Tyrosine-protein kinase (Jak1), Rattus norvegicus

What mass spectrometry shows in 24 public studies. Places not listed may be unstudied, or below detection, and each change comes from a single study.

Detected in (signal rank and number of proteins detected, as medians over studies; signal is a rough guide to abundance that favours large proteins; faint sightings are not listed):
  cardiac fibroblasts; no. 1100 of 2800 (1 study)
  INS-1E cells; no. 2800 of 10000 (1 study)
  bone marrow mesenchymal stromal cells; no. 2500 of 7300 (1 study)
  cardiomyocytes; no. 2100 of 4200 (2 studies, 1500 to 2700)
  right atrium; no. 2600 of 5700 (1 study)
  liver; no. 2000 of 3500 (3 studies, 1800 to 2900)
  left atrium; no. 2600 of 5600 (1 study)
  lung; no. 3100 of 7600 (2 studies, 2700 to 3500)
  glomerulus; no. 2800 of 6200 (1 study)
  left ventricle; no. 2700 of 5400 (1 study)
  right ventricle; no. 2800 of 5300 (1 study)
  atrial cardiomyocytes; no. 2600 of 4400 (1 study)
  primitive heart tube; no. 3400 of 7100 (1 study)
  thymus; no. 2500 of 3800 (1 study)
  INS-1 cells; no. 2900 of 5000 (1 study)
  neurointermediate lobe of pituitary; no. 3600 of 7400 (2 studies, 3000 to 4200)
  NR8383 cells; no. 3400 of 6000 (1 study)
  trigeminal ganglion; no. 3100 of 4800 (1 study)
  frontal cortex; no. 3900 of 6700 (1 study)
  cerebellum molecular layer; no. 3400 of 5100 (1 study)
  cultured neuronal cells; no. 3900 of 6300 (1 study)
  heart primordium; no. 4200 of 7200 (1 study)

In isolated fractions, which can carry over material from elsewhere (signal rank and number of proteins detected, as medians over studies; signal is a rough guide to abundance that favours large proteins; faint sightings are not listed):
  L6 myoblasts, membranes; no. 860 of 6200 (1 study)
  INS-1E cells, membranes; no. 1800 of 9300 (1 study)
  INS-1E cells, nucleus; no. 2400 of 9300 (1 study)

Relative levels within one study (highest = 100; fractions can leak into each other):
  fractions of INS-1E cells: membranes 100, nucleus 65, whole 55, cytoplasm 26

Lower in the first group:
  rat INS-1E insulinoma cells; thapsigargin 200 nM (16 h) vs untreated: 1.3× (n=2)
  membrane-enriched fraction of rat L6 myoblast cell line differentiated into myotubes; 3 days of differentiation vs undifferentiated myoblasts: 1.4× (n=3)
  membrane-enriched fraction of rat L6 myoblast cell line differentiated into myotubes; 7-day myotubes vs undifferentiated myoblasts: 1.6× (n=3)

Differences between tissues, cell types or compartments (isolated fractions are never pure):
  Rattus norvegicus; cardiac fibroblasts vs cardiomyocytes: 1.6× higher (n=3)
  Rattus norvegicus INS-1E cells; cytoplasm vs total lysate: 2.6× lower (n=3)
  Rattus norvegicus; tubules vs glomeruli, after ex vivo perifusion: 6.9× lower (n=3)